**Proteins in extracellular vesicles released by human U87 glioblastoma spheroids (DMSO vehicle)**

U87 MG human glioblastoma cells were grown as 3D spheroids in ultra-low-attachment plates and kept for 72 hours in serum-free medium with DMSO, the vehicle for temozolomide. Extracellular vesicles, small membrane particles shed by cells, were then purified from the conditioned medium by centrifugation, ultrafiltration and size-exclusion chromatography.

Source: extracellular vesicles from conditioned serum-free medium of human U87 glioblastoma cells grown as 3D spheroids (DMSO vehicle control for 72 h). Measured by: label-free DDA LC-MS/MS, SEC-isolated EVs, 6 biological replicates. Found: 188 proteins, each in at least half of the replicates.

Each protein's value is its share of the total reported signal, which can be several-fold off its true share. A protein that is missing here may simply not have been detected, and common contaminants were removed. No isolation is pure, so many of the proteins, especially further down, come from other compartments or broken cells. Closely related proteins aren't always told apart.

rank	gene	description	amount (%)	known location
1	GAPDH	Glyceraldehyde-3-phosphate dehydrogenase	16	cytoplasm and cytosol
2	RPL4	Large ribosomal subunit protein uL4	7.3	cytoplasm
3	TUBA1A	Tubulin alpha-1A chain	6.5	cytoplasm and cytoskeleton
4	EEF1A1	Elongation factor 1-alpha 1	5.9	cytoplasm and nucleus
5	PRDX6	Peroxiredoxin-6	5.8	cytoplasm and lysosome
6	CD44	CD44 antigen	5.1	cell membrane and cell projection
7	H2BC18	Histone H2B type 2-F	4.8	nucleus and chromosome
8	HNRNPC	Heterogeneous nuclear ribonucleoproteins C1/C2	4.8	nucleus
9	UBA52	Ubiquitin-ribosomal protein eL40 fusion protein	4.5	cytoplasm and nucleus
10	ANXA2	Annexin A2	2.5	secreted and extracellular space
11	HNRNPA2B1	Heterogeneous nuclear ribonucleoproteins A2/B1	2.5	nucleus and nucleoplasm
12	ALDOA	Fructose-bisphosphate aldolase A	2.1	cytoplasm and myofibril
13	YWHAH	14-3-3 protein eta	1.6	
14	ENO1	Alpha-enolase	1.5	cytoplasm and cell membrane
15	H3C1	Histone H3.1	1.5	nucleus and chromosome
16	DPYSL2	Dihydropyrimidinase-related protein 2	1.3	cytoplasm and cytosol
17	MYO1C	Unconventional myosin-Ic	1.3	cytoplasm and nucleus
18	JUP	Junction plakoglobin	1.2	cell junction and adherens junction
19	DYNC1H1	Cytoplasmic dynein 1 heavy chain 1	1.2	cytoplasm and cytoskeleton
20	MACROH2A1	Core histone macro-H2A.1	1.1	nucleus and chromosome
21	RPL15	Large ribosomal subunit protein eL15	1	cytoplasm
22	ATIC	Bifunctional purine biosynthesis protein ATIC	1	cytoplasm and cytosol
23	COL6A3	Collagen alpha-3(VI) chain	0.91	secreted and extracellular space
24	ANXA1	Annexin A1	0.86	nucleus and cytoplasm
25	PKM	Pyruvate kinase PKM	0.75	cytoplasm and nucleus
26	LGALS3BP	Galectin-3-binding protein	0.74	secreted and extracellular space
27	COPA	Coatomer subunit alpha	0.72	cytoplasm and Golgi
28	RAB14	Ras-related protein Rab-14	0.71	recycling endosome and early endosome membrane
29	ACTB	Actin, cytoplasmic 1	0.6	cytoplasm and cytoskeleton
30	STXBP3	Syntaxin-binding protein 3	0.59	cytoplasm and cytosol
31	PRDX1	Peroxiredoxin-1	0.58	cytoplasm and melanosome
32	DDX3X	ATP-dependent RNA helicase DDX3X	0.56	cell membrane and nucleus
33	KRT18	Keratin, type I cytoskeletal 18	0.56	nucleus and cytoplasm
34	NCL	Nucleolin	0.56	nucleus and nucleolus
35	RPL6	Large ribosomal subunit protein eL6	0.56	cytoplasm and cytosol
36	FASN	Fatty acid synthase	0.54	cytoplasm and melanosome
37	ARHGEF2	Rho guanine nucleotide exchange factor 2	0.46	cytoplasm and cytoskeleton
38	MVP	Major vault protein	0.42	cytoplasm and nucleus
39	ATP2B1	Plasma membrane calcium-transporting ATPase 1	0.39	cell membrane and basolateral cell membrane
40	CCT4	T-complex protein 1 subunit delta	0.33	cytoplasm and melanosome
41	PTGFRN	Prostaglandin F2 receptor negative regulator	0.32	endoplasmic reticulum and Golgi
42	COL6A2	Collagen alpha-2(VI) chain	0.32	secreted and extracellular space
43	H4C1	Histone H4	0.31	nucleus and chromosome
44	GDF15	Growth/differentiation factor 15	0.31	secreted
45	RPL18A	Large ribosomal subunit protein eL20	0.29	cytoplasm
46	PPIA	Peptidyl-prolyl cis-trans isomerase A	0.27	cytoplasm and secreted
47	NARS1	Asparagine--tRNA ligase, cytoplasmic	0.26	cytoplasm
48	AKR1B1	Aldo-keto reductase family 1 member B1	0.26	cytoplasm
49	PFKP	ATP-dependent 6-phosphofructokinase, platelet type	0.26	cytoplasm
50	RUVBL1	RuvB-like 1	0.25	nucleus and nucleoplasm
51	ITGA3	Integrin alpha-3	0.21	cell membrane and cell projection
52	NAMPT	Nicotinamide phosphoribosyltransferase	0.21	nucleus and cytoplasm
53	H2AC20	Histone H2A type 2-C	0.21	nucleus and chromosome
54	KRT8	Keratin, type II cytoskeletal 8	0.2	cytoplasm and nucleus
55	FN1	Fibronectin	0.2	secreted and extracellular space
56	TMSB4X	Thymosin beta-4	0.18	cytoplasm and cytoskeleton
57	VAMP3	Vesicle-associated membrane protein 3	0.17	early endosome membrane and recycling endosome membrane
58	RPS16	Small ribosomal subunit protein uS9	0.16	cytoplasm and nucleus
59	MFGE8	Lactadherin	0.15	membrane and secreted
60	PIP5K1A	Phosphatidylinositol 4-phosphate 5-kinase type-1 alpha	0.14	cell membrane and cytoplasm
61	HNRNPU	Heterogeneous nuclear ribonucleoprotein U	0.13	nucleus and chromosome
62	VAMP5	Vesicle-associated membrane protein 5	0.13	cell membrane and endomembrane system
63	ATP1A1	Sodium/potassium-transporting ATPase subunit alpha-1	0.12	cell membrane and basolateral cell membrane
64	SLC16A3	Monocarboxylate transporter 4	0.12	cell membrane and basolateral cell membrane
65	ADGRE5	Adhesion G protein-coupled receptor E5	0.12	cell membrane and secreted
66	GNG12	Guanine nucleotide-binding protein G(I)/G(S)/G(O) subunit gamma-12	0.12	cell membrane
67	RPS3A	Small ribosomal subunit protein eS1	0.12	cytoplasm and nucleus
68	UBA2	SUMO-activating enzyme subunit 2	0.11	cytoplasm and nucleus
69	HLA-A	HLA class I histocompatibility antigen, A alpha chain	0.088	cell membrane and endoplasmic reticulum
70	LDHA	L-lactate dehydrogenase A chain	0.084	cytoplasm
71	SLC3A2	Amino acid transporter heavy chain SLC3A2	0.082	apical cell membrane and cell membrane
72	EDIL3	EGF-like repeat and discoidin I-like domain-containing protein 3	0.072	secreted
73	CCT7	T-complex protein 1 subunit eta	0.071	cytoplasm
74	RP2	Protein XRP2	0.067	cell membrane and cell projection
75	HSP90AB1	Heat shock protein HSP 90-beta	0.067	cytoplasm and melanosome
76	TUBB	Tubulin beta chain	0.066	cytoplasm and cytoskeleton
77	AHNAK	Neuroblast differentiation-associated protein AHNAK	0.066	nucleus
78	EEF2	Elongation factor 2	0.064	cytoplasm and nucleus
79	FBL	rRNA 2'-O-methyltransferase fibrillarin	0.063	nucleus and nucleolus
80	YWHAZ	14-3-3 protein zeta/delta	0.061	cytoplasm and melanosome
81	S100A6	Protein S100-A6	0.061	nucleus and cytoplasm
82	CD99	CD99 antigen	0.056	membrane
83	ITGB1	Integrin beta-1	0.053	cell membrane and cell projection
84	DSP	Desmoplakin	0.053	cell junction and desmosome
85	CFL1	Cofilin-1	0.051	nucleus and cytoplasm
86	S100A11	Protein S100-A11	0.05	cytoplasm and nucleus
87	LDHB	L-lactate dehydrogenase B chain	0.05	cytoplasm and mitochondrion
88	WDR1	WD repeat-containing protein 1	0.05	cytoplasm and cytoskeleton
89	RPL7	Large ribosomal subunit protein uL30	0.049	cytoplasm
90	SND1	Staphylococcal nuclease domain-containing protein 1	0.049	cytoplasm and nucleus
91	PSMB6	Proteasome subunit beta type-6	0.042	cytoplasm and nucleus
92	H1-3	Histone H1.3	0.042	nucleus and chromosome
93	RPL8	Large ribosomal subunit protein uL2	0.04	cytoplasm
94	LAMA5	Laminin subunit alpha-5	0.039	secreted and extracellular space
95	RPL27A	Large ribosomal subunit protein uL15	0.039	cytoplasm
96	CTTN	Src substrate cortactin	0.037	cytoplasm and cytoskeleton
97	EVPL	Envoplakin	0.037	cell junction and desmosome
98	SLC25A6	ADP/ATP translocase 3	0.037	mitochondrion and membrane
99	RPS9	Small ribosomal subunit protein uS4	0.035	cytoplasm and nucleus
100	NQO1	NAD(P)H dehydrogenase [quinone] 1	0.034	cytoplasm and cytosol
101	TMEM119	Transmembrane protein 119	0.034	cell membrane and cytoplasm
102	PIP4K2B	Phosphatidylinositol 5-phosphate 4-kinase type-2 beta	0.033	endoplasmic reticulum and cell membrane
103	EIF3A	Eukaryotic translation initiation factor 3 subunit A	0.032	cytoplasm
104	H2AZ2	Histone H2A.V	0.031	nucleus and chromosome
105	PKP1	Plakophilin-1	0.031	cell junction and desmosome
106	COL6A1	Collagen alpha-1(VI) chain	0.031	secreted and extracellular space
107	AP2M1	AP-2 complex subunit mu	0.031	cell membrane and membrane
108	MYH9	Myosin-9	0.031	cytoplasm and cytoskeleton
109	TNC	Tenascin	0.03	secreted and extracellular space
110	EIF3D	Eukaryotic translation initiation factor 3 subunit D	0.03	cytoplasm
111	HTRA1	Serine protease HTRA1	0.03	cell membrane and secreted
112	TOP1	DNA topoisomerase 1	0.028	nucleus and nucleolus
113	PGK1	Phosphoglycerate kinase 1	0.027	cytoplasm and cytosol
114	NPTN	Neuroplastin	0.027	cell membrane and postsynaptic density
115	RPSA	Small ribosomal subunit protein uS2	0.027	cell membrane and cytoplasm
116	MTHFD1	C-1-tetrahydrofolate synthase, cytoplasmic	0.026	cytoplasm
117	LYZ	Lysozyme C	0.024	secreted
118	ATP2B4	Plasma membrane calcium-transporting ATPase 4	0.024	cell membrane and cell projection
119	HSPA8	Heat shock cognate 71 kDa protein	0.024	cytoplasm and melanosome
120	RAB13	Ras-related protein Rab-13	0.023	cell membrane and cytoplasmic vesicle membrane
121	RPL34	Large ribosomal subunit protein eL34	0.022	cytoplasm and cytosol
122	BASP1	Brain acid soluble protein 1	0.022	cell membrane and cell projection
123	PDCD6IP	Programmed cell death 6-interacting protein	0.021	cytoplasm and cytosol
124	RPL7A	Large ribosomal subunit protein eL8	0.018	cytoplasm
125	VIM	Vimentin	0.018	cytoplasm and cytoskeleton
126	RPL3	Large ribosomal subunit protein uL3	0.018	nucleus and nucleolus
127	RPS2	Small ribosomal subunit protein uS5	0.017	cytoplasm and nucleus
128	LAMA4	Laminin subunit alpha-4	0.017	secreted and extracellular space
129	LGALS7	Galectin-7	0.017	cytoplasm and nucleus
130	EIF4G2	Eukaryotic translation initiation factor 4 gamma 2	0.016	
131	TXN	Thioredoxin	0.015	nucleus and cytoplasm
132	NCCRP1	F-box only protein 50	0.014	cytoplasm
133	FLNC	Filamin-C	0.014	cytoplasm and membrane
134	RPS4X	Small ribosomal subunit protein eS4, X isoform	0.013	cytoplasm and nucleus
135	MSN	Moesin	0.013	cell membrane and cytoplasm
136	PHGDH	D-3-phosphoglycerate dehydrogenase	0.012	
137	RPL10	Large ribosomal subunit protein uL16	0.012	cytoplasm
138	ACLY	ATP-citrate synthase	0.012	cytoplasm and cytosol
139	EEF1G	Elongation factor 1-gamma	0.012	
140	NPM1	Nucleophosmin	0.011	nucleus and nucleolus
141	RPL12	Large ribosomal subunit protein uL11	0.011	cytoplasm
142	COPB2	Coatomer subunit beta'	0.011	cytoplasm and cytosol
143	SARS1	Serine--tRNA ligase, cytoplasmic	0.011	cytoplasm and nucleus
144	YWHAQ	14-3-3 protein theta	0.011	cytoplasm
145	NT5E	5'-nucleotidase	0.0093	cell membrane
146	DHX9	ATP-dependent RNA helicase A	0.0077	nucleus and nucleoplasm
147	VCP	Transitional endoplasmic reticulum ATPase	0.0077	cytoplasm and cytosol
148	STOM	Stomatin	0.0077	cell membrane and cytoplasm
149	RHOG	Rho-related GTP-binding protein RhoG	0.0076	cell membrane
150	DDX5	Probable ATP-dependent RNA helicase DDX5	0.0076	nucleus and nucleolus
151	RAC1	Ras-related C3 botulinum toxin substrate 1	0.0075	cell membrane and melanosome
152	HSPB1	Heat shock protein beta-1	0.0075	cytoplasm and nucleus
153	POF1B	Protein POF1B	0.0071	cell junction and tight junction
154	SLC1A5	Neutral amino acid transporter B(0)	0.0069	cell membrane and melanosome
155	RPL5	Large ribosomal subunit protein uL18	0.0066	cytoplasm and nucleus
156	SLC43A3	Equilibrative nucleobase transporter 1	0.0064	basolateral cell membrane
157	PSMA1	Proteasome subunit alpha type-1	0.0063	cytoplasm and nucleus
158	RPS8	Small ribosomal subunit protein eS8	0.0061	cytoplasm and membrane
159	COLGALT1	Procollagen galactosyltransferase 1	0.006	endoplasmic reticulum
160	CYBRD1	Plasma membrane ascorbate-dependent reductase CYBRD1	0.006	cell membrane and apical cell membrane
161	A2ML1	Alpha-2-macroglobulin-like protein 1	0.0058	secreted
162	PTX3	Pentraxin-related protein PTX3	0.0057	secreted
163	UBR4	E3 ubiquitin-protein ligase UBR4	0.0056	cytoplasm and cytoskeleton
164	PRKAR2A	cAMP-dependent protein kinase type II-alpha regulatory subunit	0.0055	cytoplasm and cell membrane
165	ARG1	Arginase-1	0.0048	cytoplasm and cytoplasmic granule
166	ANXA5	Annexin A5	0.0047	
167	HADHB	Trifunctional enzyme subunit beta, mitochondrial	0.0047	mitochondrion and endoplasmic reticulum
168	RAN	GTP-binding nuclear protein Ran	0.0046	nucleus and cytoplasm
169	RACK1	Small ribosomal subunit protein RACK1	0.0046	cell membrane and cytoplasm
170	SRSF6	Serine/arginine-rich splicing factor 6	0.0044	nucleus
171	IGSF8	Immunoglobulin superfamily member 8	0.0042	cell membrane
172	CNP	2',3'-cyclic-nucleotide 3'-phosphodiesterase	0.0042	membrane and melanosome
173	GNG5	Guanine nucleotide-binding protein G(I)/G(S)/G(O) subunit gamma-5	0.004	cell membrane
174	DOCK10	Dedicator of cytokinesis protein 10	0.004	nucleus and cytoplasm
175	EIF4G1	Eukaryotic translation initiation factor 4 gamma 1	0.0036	cytoplasm and nucleus
176	KRAS	GTPase KRas	0.0035	cell membrane and endomembrane system
177	COPG1	Coatomer subunit gamma-1	0.0035	cytoplasm and Golgi
178	PPIB	Peptidyl-prolyl cis-trans isomerase B	0.0034	virion and endoplasmic reticulum
179	RALB	Ras-related protein Ral-B	0.0032	cell membrane and midbody
180	CLTC	Clathrin heavy chain 1	0.0031	cytoplasmic vesicle membrane and membrane
181	RSL1D1	Ribosomal L1 domain-containing protein 1	0.0029	nucleus and nucleolus
182	NOP56	Nucleolar protein 56	0.0029	nucleus and nucleolus
183	FLNA	Filamin-A	0.0027	cytoplasm and cell cortex
184	GNB4	Guanine nucleotide-binding protein subunit beta-4	0.0025	
185	SLC16A1	Monocarboxylate transporter 1	0.0024	cell membrane and basolateral cell membrane
186	RPL28	Large ribosomal subunit protein eL28	0.0024	cytoplasm
187	RPS25	Small ribosomal subunit protein eS25	0.0023	cytoplasm
188	AARS1	Alanine--tRNA ligase, cytoplasmic	0.0022	cytoplasm and nucleus

GAPDH leads, followed by ribosomal protein uL4, tubulin alpha-1A, elongation factor 1-alpha and peroxiredoxin-6. Proteins often used as vesicle markers, including CD44, PTGFRN, annexin A2 and integrin alpha-3, are also detected. The abundance of cytosolic, ribosomal and nuclear proteins is typical of vesicle preparations and may include co-isolated non-vesicular material.